PI O-18:0_22:4

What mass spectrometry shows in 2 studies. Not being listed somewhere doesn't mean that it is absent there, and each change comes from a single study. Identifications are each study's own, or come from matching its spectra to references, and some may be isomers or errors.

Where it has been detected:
• MIA PaCa-2 cells (Homo sapiens)  1 study
• bone marrow-derived macrophages (Mus musculus)  1 study

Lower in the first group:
• LPS plus IFNγ vs untreated, in bone marrow-derived macrophages from mice: 5.7× (n=4)